Mus musculus Endoribonuclease YbeY (Ybey)

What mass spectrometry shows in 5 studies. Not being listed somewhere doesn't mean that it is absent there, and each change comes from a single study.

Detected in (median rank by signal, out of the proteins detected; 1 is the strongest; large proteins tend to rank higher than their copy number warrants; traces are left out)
- embryonic fibroblasts	no. 4300 of 8800 (1 study)
- hematopoietic progenitor cells	no. 4100 of 6600 (1 study)
- primary neurons	no. 5700 of 9200 (1 study)

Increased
- FACS-sorted blood progenitor cells from mice; GATA-2 -77 enhancer mutant vs wild type: 1.7× (n=3)

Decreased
- mouse EPP2 pancreatic cancer cells with doxycycline-induced Cas9; Elp3 knockout vs control, both with 50 nM rapamycin: 1.8× (n=5)